**Plasma protease C1 inhibitor (LOC106602690) in Salmo salar**

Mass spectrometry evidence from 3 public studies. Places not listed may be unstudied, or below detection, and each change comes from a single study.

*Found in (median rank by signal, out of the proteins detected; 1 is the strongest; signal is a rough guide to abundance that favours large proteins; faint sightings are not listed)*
- blood plasma [rank 79 of 370 (1 study)]
- blood serum [rank 120 of 440 (1 study)]
- pituitary gland [rank 3400 of 9400 (1 study)]